Trypanosoma cruzi Transcription elongation factor-like protein (TCDM_07200) [V5BJM3]

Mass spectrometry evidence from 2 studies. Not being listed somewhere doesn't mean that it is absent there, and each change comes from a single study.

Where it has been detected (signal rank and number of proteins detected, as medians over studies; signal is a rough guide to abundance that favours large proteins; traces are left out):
- cultured cells [rank 1600 of 3400 (2 studies, 1500 to 1700)]
- cultured cells (Trypanosoma cruzi with Rattus norvegicus) [rank 1900 of 3100 (1 study)]

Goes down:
- Trypanosoma cruzi Sylvio X10 metacyclic trypomastigotes purified from culture vs Trypanosoma cruzi Sylvio X10 epimastigotes from axenic culture; metacyclic trypomastigotes vs epimastigotes: 1.6× (n=4)
- Trypanosoma cruzi Sylvio X10 cell culture-derived trypomastigotes from infected H9-C2 cardiomyocyte cultures vs Trypanosoma cruzi Sylvio X10 epimastigotes from axenic culture; cell-derived trypomastigotes vs epimastigotes: 1.4× (n=4)